**Pseudomonas phage phiKZ Q8SD38 PHIKZ124**

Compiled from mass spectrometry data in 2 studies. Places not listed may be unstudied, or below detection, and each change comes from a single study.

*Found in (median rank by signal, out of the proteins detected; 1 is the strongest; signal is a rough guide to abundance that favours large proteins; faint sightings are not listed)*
cultured cells (Pseudomonas aeruginosa with Pseudomonas phage phiKZ); rank 410 of 3000 (2 studies, 78 to 750)

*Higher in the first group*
Pseudomonas aeruginosa cells grown in culture | phiKZ infection (5 min) vs uninfected, without Juk | 5.5x (n=3)

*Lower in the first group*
Pseudomonas aeruginosa cells grown in culture | Juk-expressing vs Juk-lacking cells, both infected with phiKZ for 5 min | 4.5x (n=3)